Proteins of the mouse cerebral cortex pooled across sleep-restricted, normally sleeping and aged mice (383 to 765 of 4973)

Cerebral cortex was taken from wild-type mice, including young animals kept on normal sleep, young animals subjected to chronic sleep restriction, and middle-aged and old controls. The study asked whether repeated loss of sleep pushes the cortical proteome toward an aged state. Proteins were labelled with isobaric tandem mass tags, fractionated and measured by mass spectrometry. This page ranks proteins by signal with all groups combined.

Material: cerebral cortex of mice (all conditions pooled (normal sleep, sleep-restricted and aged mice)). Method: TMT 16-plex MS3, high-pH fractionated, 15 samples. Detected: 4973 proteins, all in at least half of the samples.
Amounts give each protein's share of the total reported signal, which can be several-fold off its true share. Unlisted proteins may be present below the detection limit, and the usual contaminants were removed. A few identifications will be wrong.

383. Atp2b3 [Q0VF55]; 0.054%
384. Etfdh [Q921G7]; 0.054%
385. Grm3 [Q9QYS2]; 0.054%
386. Trio [Q0KL02]; 0.054%
387. Agap2 [Q3UHD9]; 0.054%
388. Baiap2 [Q8BKX1]; 0.054%
389. Cse1l [Q9ERK4]; 0.054%
390. Snap25 [P60879]; 0.054%
391. Cox4i1 [P19783]; 0.054%
392. Bsg [P18572]; 0.054%
393. Phgdh [Q61753]; 0.054%
394. Psat1 [Q99K85]; 0.054%
395. Stx1a [O35526]; 0.054%
396. Cdc42bpb [Q7TT50]; 0.053%
397. Ywhaq [P68254]; 0.053%
398. Gria3 [Q9Z2W9]; 0.053%
399. Ptprz1 [B9EKR1]; 0.053%
400. Scn2a [B1AWN6]; 0.053%
401. Uqcrc1 [Q9CZ13]; 0.053%
402. Gnai2 [P08752]; 0.053%
403. Ncam2 [O35136]; 0.053%
404. Caskin1 [Q6P9K8]; 0.053%
405. Eif4a2 [P10630]; 0.052%
406. Dnajc6 [Q80TZ3]; 0.052%
407. Palm [Q9Z0P4]; 0.052%
408. Calb1 [P12658]; 0.052%
409. Pygm [Q9WUB3]; 0.052%
410. Map2k1 [P31938]; 0.052%
411. Mapt [P10637]; 0.052%
412. Pls3 [Q99K51]; 0.052%
413. Dync1li1 [Q8R1Q8]; 0.052%
414. Rps3 [P62908]; 0.052%
415. Ndufa9 [Q9DC69]; 0.052%
416. Suclg1 [Q9WUM5]; 0.052%
417. Atp5pd [Q9DCX2]; 0.052%
418. Shank3 [Q4ACU6]; 0.052%
419. Nme1 [P15532]; 0.052%
420. Kif5b [Q61768]; 0.051%
421. Vat1l [Q80TB8]; 0.051%
422. Htt [P42859]; 0.051%
423. Sfpq [Q8VIJ6]; 0.051%
424. Crym [O54983]; 0.051%
425. Xpo1 [Q6P5F9]; 0.051%
426. Erc2 [Q6PH08]; 0.051%
427. Ywhah [P68510]; 0.051%
428. Uso1 [Q9Z1Z0]; 0.05%
429. Ctnnb1 [Q02248]; 0.05%
430. Sec23a [Q01405]; 0.05%
431. Rpn1 [Q91YQ5]; 0.05%
432. Flot2 [Q60634]; 0.05%
433. Hpca [P84075]; 0.05%
434. Grin2b [Q01097]; 0.05%
435. Vps13c [Q8BX70]; 0.05%
436. Cul3 [Q9JLV5]; 0.05%
437. Gpd1 [P13707]; 0.05%
438. Tpm3-rs7 [D3Z2H9]; 0.05%
439. Vps13a [Q5H8C4]; 0.05%
440. Pebp1 [P70296]; 0.049%
441. Wars1 [P32921]; 0.049%
442. Pzp [Q61838]; 0.049%
443. Mpp2 [Q9WV34]; 0.049%
444. Ubr4 [A2AN08]; 0.049%
445. Rplp0 [P14869]; 0.049%
446. Ctnnd2 [O35927]; 0.049%
447. Bcan [Q61361]; 0.049%
448. Lmnb1 [P14733]; 0.049%
449. Pdxk [Q8K183]; 0.049%
450. Idh1 [O88844]; 0.049%
451. Hnrnpul2 [Q00PI9]; 0.049%
452. Gars1 [Q9CZD3]; 0.049%
453. Dbn1 [Q9QXS6]; 0.048%
454. Pcdh1 [Q8CFX3]; 0.048%
455. Mtor [Q9JLN9]; 0.048%
456. Uchl1 [Q9R0P9]; 0.048%
457. Ppfia3 [P60469]; 0.048%
458. Myo18a [Q9JMH9]; 0.048%
459. Vars1 [Q9Z1Q9]; 0.048%
460. Ehd3 [Q9QXY6]; 0.048%
461. Pip5k1c [O70161]; 0.048%
462. Pfkl [P12382]; 0.048%
463. Rab14 [Q91V41]; 0.048%
464. Pitpna [P53810]; 0.048%
465. Slc4a10 [Q5DTL9]; 0.048%
466. Ddx5 [Q61656]; 0.048%
467. Dhx9 [O70133]; 0.048%
468. Rapgef2 [Q8CHG7]; 0.047%
469. Prkacb [P68181]; 0.047%
470. Me3 [Q8BMF3]; 0.047%
471. Agl [F8VPN4]; 0.047%
472. Rrbp1 [Q99PL5]; 0.047%
473. Dpysl3 [Q62188]; 0.047%
474. Rab11b/Rab11a [P46638]; 0.047%
475. Gphn [Q8BUV3]; 0.047%
476. Nrxn3 [Q6P9K9]; 0.047%
477. Septin3 [Q9Z1S5]; 0.047%
478. Arpc1a [Q9R0Q6]; 0.047%
479. Cpe [Q00493]; 0.047%
480. Eef1g [Q9D8N0]; 0.046%
481. Pura [P42669]; 0.046%
482. Sorbs2 [Q3UTJ2]; 0.046%
483. Atp6v1e1 [P50518]; 0.046%
484. Slc25a3 [Q8VEM8]; 0.046%
485. Tars1 [Q9D0R2]; 0.046%
486. Arhgdia [Q99PT1]; 0.046%
487. Cttn [Q60598]; 0.046%
488. Flna [Q8BTM8]; 0.046%
489. Pacs1 [Q8K212]; 0.046%
490. Prdx6 [O08709]; 0.046%
491. Gk [Q64516]; 0.046%
492. Ppp2ca [P63330]; 0.046%
493. Rab1b [Q9D1G1]; 0.046%
494. Dlgap2 [Q8BJ42]; 0.046%
495. Clip2 [Q9Z0H8]; 0.046%
496. Qdpr [Q8BVI4]; 0.046%
497. Taldo1 [Q93092]; 0.046%
498. Sipa1l1 [Q8C0T5]; 0.046%
499. Homer1 [Q9Z2Y3]; 0.045%
500. Rars1 [Q9D0I9]; 0.045%
501. Akr1b1 [P45376]; 0.045%
502. Arhgef2 [Q60875]; 0.045%
503. Exoc5 [Q3TPX4]; 0.045%
504. Lmna [P48678]; 0.045%
505. Mthfd1 [Q922D8]; 0.045%
506. Vapa [Q9WV55]; 0.045%
507. Gart [Q64737]; 0.045%
508. Prkar2a [P12367]; 0.045%
509. Aifm1 [Q9Z0X1]; 0.045%
510. Ppp2r5d [Q7TNL5]; 0.045%
511. Prdx2 [Q61171]; 0.045%
512. Cisd1 [Q91WS0]; 0.045%
513. Shank1 [D3YZU1]; 0.044%
514. Psmc3 [O88685]; 0.044%
515. Blmh [Q8R016]; 0.044%
516. Dclk1 [Q9JLM8]; 0.044%
517. Actn2 [Q9JI91]; 0.044%
518. Phb2 [O35129]; 0.044%
519. Pcp4 [P63054]; 0.044%
520. Atl1 [Q8BH66]; 0.044%
521. Gatd3 [Q9D172]; 0.044%
522. Cmpk1 [Q9DBP5]; 0.044%
523. Atp1b3 [P97370]; 0.044%
524. Pcca [Q91ZA3]; 0.044%
525. Srgap3 [Q812A2]; 0.044%
526. Gcn1 [E9PVA8]; 0.043%
527. Rasal1 [Q9Z268]; 0.043%
528. Dpysl5 [Q9EQF6]; 0.043%
529. Ngef [Q8CHT1]; 0.043%
530. Mark1 [Q8VHJ5]; 0.043%
531. Snd1 [Q78PY7]; 0.043%
532. Cask [O70589]; 0.043%
533. Lonp1 [Q8CGK3]; 0.043%
534. Ipo5 [Q8BKC5]; 0.043%
535. Ktn1 [Q61595]; 0.043%
536. Gnb2 [P62880]; 0.043%
537. Kif2a [P28740]; 0.043%
538. Pdhx [Q8BKZ9]; 0.043%
539. Gnaz [O70443]; 0.043%
540. Lasp1 [Q61792]; 0.043%
541. Ass1 [P16460]; 0.043%
542. Cnksr2 [Q80YA9]; 0.043%
543. Cyc1 [Q9D0M3]; 0.043%
544. Phyhip [Q8K0S0]; 0.043%
545. Sod1 [P08228]; 0.043%
546. Eef1a1 [P10126]; 0.043%
547. Copa [Q8CIE6]; 0.043%
548. Lancl2 [Q9JJK2]; 0.043%
549. Hnrnpr [Q8VHM5]; 0.043%
550. Icam5 [Q60625]; 0.043%
551. Rab3gap1 [Q80UJ7]; 0.043%
552. Cyrib [Q921M7]; 0.042%
553. Plaa [P27612]; 0.042%
554. Lap3 [Q9CPY7]; 0.042%
555. Sugt1 [Q9CX34]; 0.042%
556. Rab6b [P61294]; 0.042%
557. Sv2a [Q9JIS5]; 0.042%
558. Gfap [P03995]; 0.042%
559. Psmc5 [P62196]; 0.042%
560. Iars2 [Q8BIJ6]; 0.042%
561. Rpsa [P14206]; 0.042%
562. Mapre2 [Q8R001]; 0.042%
563. Tmod2 [Q9JKK7]; 0.042%
564. Cops4 [O88544]; 0.042%
565. Hnrnpa2b1 [O88569]; 0.042%
566. Negr1 [Q80Z24]; 0.042%
567. Dpp6 [Q9Z218]; 0.042%
568. Prrt2 [E9PUL5]; 0.042%
569. Rab2a [P53994]; 0.042%
570. Eif3a [P23116]; 0.042%
571. Gak [Q99KY4]; 0.042%
572. Rab1a [P62821]; 0.042%
573. Ywhab [Q9CQV8]; 0.042%
574. Camk1d [Q8BW96]; 0.041%
575. Cox5b [P19536]; 0.041%
576. Acsf2 [Q8VCW8]; 0.041%
577. Lmnb2 [P21619]; 0.041%
578. Slc12a2 [P55012]; 0.041%
579. Maob [Q8BW75]; 0.041%
580. Ube2n [P61089]; 0.041%
581. Coro2b [Q8BH44]; 0.041%
582. Akr1a1 [Q9JII6]; 0.041%
583. Ca2 [P00920]; 0.041%
584. St13 [Q99L47]; 0.041%
585. Wdfy3 [Q6VNB8]; 0.041%
586. Hspa2 [P17156]; 0.041%
587. Shank2 [Q80Z38]; 0.041%
588. Cacna2d3 [Q9Z1L5]; 0.041%
589. Skt [A2AQ25]; 0.041%
590. Gad2 [P48320]; 0.041%
591. Hspe1 [Q64433]; 0.041%
592. Rps2 [P25444]; 0.041%
593. Gria1 [P23818]; 0.04%
594. App [P12023]; 0.04%
595. L1cam [P11627]; 0.04%
596. Etfa [Q99LC5]; 0.04%
597. Paics [Q9DCL9]; 0.04%
598. Dip2b [Q3UH60]; 0.04%
599. Gpd1l [Q3ULJ0]; 0.04%
600. Gad1 [P48318]; 0.04%
601. Rps3a [P97351]; 0.04%
602. Hdlbp [Q8VDJ3]; 0.04%
603. Psmd1 [Q3TXS7]; 0.04%
604. Twf2 [Q9Z0P5]; 0.04%
605. Samm50 [Q8BGH2]; 0.04%
606. Adgrl1 [Q80TR1]; 0.04%
607. Agk [Q9ESW4]; 0.04%
608. Add3 [Q9QYB5]; 0.04%
609. Ahcy [P50247]; 0.04%
610. Rac1/Rac2 [P63001]; 0.04%
611. Ndufb10 [Q9DCS9]; 0.039%
612. Eps15l1 [Q60902]; 0.039%
613. Uba2 [Q9Z1F9]; 0.039%
614. Ola1 [Q9CZ30]; 0.039%
615. Osbpl1a [Q91XL9]; 0.039%
616. Dlst [Q9D2G2]; 0.039%
617. Cul5 [Q9D5V5]; 0.039%
618. Capza2 [P47754]; 0.039%
619. Bcas1 [Q80YN3]; 0.039%
620. Ap1g1 [P22892]; 0.039%
621. Prpf8 [Q99PV0]; 0.039%
622. Gmps [Q3THK7]; 0.039%
623. Nos1 [Q9Z0J4]; 0.039%
624. Fkbp4 [P30416]; 0.039%
625. Pafah1b1 [P63005]; 0.039%
626. Arhgap1 [Q5FWK3]; 0.039%
627. Pccb [Q99MN9]; 0.039%
628. Hprt1 [P00493]; 0.039%
629. Camk4 [P08414]; 0.039%
630. Mecp2 [Q9Z2D6]; 0.039%
631. Adh5 [P28474]; 0.039%
632. Cndp2 [Q9D1A2]; 0.038%
633. Wdr47 [Q8CGF6]; 0.038%
634. Septin4 [P28661]; 0.038%
635. Sec31a [Q3UPL0]; 0.038%
636. Spag9 [Q58A65]; 0.038%
637. Asap1 [Q9QWY8]; 0.038%
638. Slc17a7 [Q3TXX4]; 0.038%
639. Pfn1 [P62962]; 0.038%
640. Rnpep [Q8VCT3]; 0.038%
641. Hspa1b [P17879]; 0.038%
642. Ndufa12 [Q7TMF3]; 0.038%
643. Arpc2 [Q9CVB6]; 0.038%
644. Rab3c [P62823]; 0.038%
645. Arfgef2 [A2A5R2]; 0.038%
646. Copb2 [O55029]; 0.038%
647. Numbl [O08919]; 0.038%
648. Snrnp200 [Q6P4T2]; 0.038%
649. Gspt1 [Q8R050]; 0.038%
650. Ruvbl2 [Q9WTM5]; 0.038%
651. Por [P37040]; 0.038%
652. Psma6 [Q9QUM9]; 0.038%
653. Dync1li2 [Q6PDL0]; 0.038%
654. Omg [Q63912]; 0.038%
655. Xpnpep1 [Q6P1B1]; 0.038%
656. Abi1 [Q8CBW3]; 0.038%
657. Psma1 [Q9R1P4]; 0.038%
658. Fermt2 [Q8CIB5]; 0.038%
659. Rhoa/Rhoc [Q9QUI0]; 0.038%
660. Psip1 [Q99JF8]; 0.038%
661. Itpka [Q8R071]; 0.037%
662. Csde1 [Q91W50]; 0.037%
663. Ppp5c [Q60676]; 0.037%
664. Exoc7 [O35250]; 0.037%
665. Dctn2 [Q99KJ8]; 0.037%
666. Mical3 [Q8CJ19]; 0.037%
667. Dlgap3 [Q6PFD5]; 0.037%
668. Tecpr1 [Q80VP0]; 0.037%
669. Btbd8 [D3YUB6]; 0.037%
670. Anks1b [Q8BIZ1]; 0.037%
671. Cyfip1 [Q7TMB8]; 0.037%
672. Ddx3y/D1Pas1 [Q62095]; 0.037%
673. Pals2 [Q9JLB0]; 0.037%
674. Mog [Q61885]; 0.037%
675. Prxl2a [Q9CYH2]; 0.037%
676. Nsfl1c [Q9CZ44]; 0.037%
677. Grin1 [P35438]; 0.037%
678. Hspg2 [Q05793]; 0.037%
679. Impa1 [O55023]; 0.037%
680. Uggt1 [Q6P5E4]; 0.037%
681. Nars1 [Q8BP47]; 0.037%
682. Slc6a11 [P31650]; 0.037%
683. Psmd3 [P14685]; 0.037%
684. Sf3a1 [Q8K4Z5]; 0.037%
685. Atad3a [Q925I1]; 0.037%
686. Sf3b3 [Q921M3]; 0.037%
687. Rack1 [P68040]; 0.037%
688. Grk2 [Q99MK8]; 0.037%
689. Vps50 [Q8CI71]; 0.037%
690. Erlin2 [Q8BFZ9]; 0.037%
691. Napa [Q9DB05]; 0.037%
692. Snap47 [Q8R570]; 0.037%
693. Ubxn6 [Q99PL6]; 0.037%
694. Thy1 [P01831]; 0.037%
695. Pabpc1 [P29341]; 0.037%
696. Plxnb1 [Q8CJH3]; 0.037%
697. Upf1 [Q9EPU0]; 0.037%
698. Atp5mg [Q9CPQ8]; 0.037%
699. Kiaa0513 [Q8R0A7]; 0.036%
700. Cplx1 [P63040]; 0.036%
701. Trim28 [Q62318]; 0.036%
702. Gnb5 [P62881]; 0.036%
703. Git1 [Q68FF6]; 0.036%
704. Rnh1 [Q91VI7]; 0.036%
705. Septin9 [Q80UG5]; 0.036%
706. Eif5a/Eif5a2 [P63242]; 0.036%
707. Cacnb4 [Q8R0S4]; 0.036%
708. Psma5 [Q9Z2U1]; 0.036%
709. Marcks [P26645]; 0.036%
710. Ctsd [P18242]; 0.036%
711. Gsr [P47791]; 0.036%
712. Appl1 [Q8K3H0]; 0.036%
713. Dync1i1 [O88485]; 0.036%
714. Hexb [P20060]; 0.036%
715. Pde10a [Q8CA95]; 0.036%
716. Actr2 [P61161]; 0.036%
717. Osbp [Q3B7Z2]; 0.036%
718. Mapre3 [Q6PER3]; 0.036%
719. Farsb [Q9WUA2]; 0.036%
720. Bpnt1 [Q9Z0S1]; 0.036%
721. Rtcb [Q99LF4]; 0.036%
722. Lars1 [Q8BMJ2]; 0.036%
723. Acot7 [Q91V12]; 0.036%
724. Ssb [P32067]; 0.036%
725. Rab3gap2 [Q8BMG7]; 0.036%
726. Vat1 [Q62465]; 0.036%
727. Capn2 [O08529]; 0.036%
728. Idh3g [P70404]; 0.035%
729. Ttc7b [E9Q6P5]; 0.035%
730. Camkk2 [Q8C078]; 0.035%
731. Ncan [P55066]; 0.035%
732. Iars1 [Q8BU30]; 0.035%
733. Sv2b [Q8BG39]; 0.035%
734. Wnk2 [Q3UH66]; 0.035%
735. Pcbp1 [P60335]; 0.035%
736. Strap [Q9Z1Z2]; 0.035%
737. Dnaja2 [Q9QYJ0]; 0.035%
738. Epha4 [Q03137]; 0.035%
739. Ppp1r9a [H3BJD6]; 0.035%
740. Psmc1 [P62192]; 0.035%
741. Adam23 [Q9R1V7]; 0.035%
742. Vim [P20152]; 0.035%
743. Rpl3 [P27659]; 0.035%
744. Mt3 [P28184]; 0.035%
745. Hnrnpm [Q9D0E1]; 0.035%
746. Ndufa8 [Q9DCJ5]; 0.035%
747. Atic [Q9CWJ9]; 0.035%
748. Etfb [Q9DCW4]; 0.035%
749. Thop1 [Q8C1A5]; 0.035%
750. Srgap2 [Q91Z67]; 0.035%
751. Mthfd1l [Q3V3R1]; 0.035%
752. Ppp2r2a [Q6P1F6]; 0.035%
753. Igsf8 [Q8R366]; 0.035%
754. Inpp4a [Q9EPW0]; 0.035%
755. Phf24 [Q80TL4]; 0.035%
756. Uba3 [Q8C878]; 0.035%
757. Otub1 [Q7TQI3]; 0.035%
758. Arfgap1 [Q9EPJ9]; 0.035%
759. Sdhb [Q9CQA3]; 0.035%
760. Hsd17b10 [O08756]; 0.034%
761. Mag [P20917]; 0.034%
762. Sod2 [P09671]; 0.034%
763. Adk [P55264]; 0.034%
764. Khsrp [Q3U0V1]; 0.034%
765. Sars1 [P26638]; 0.034%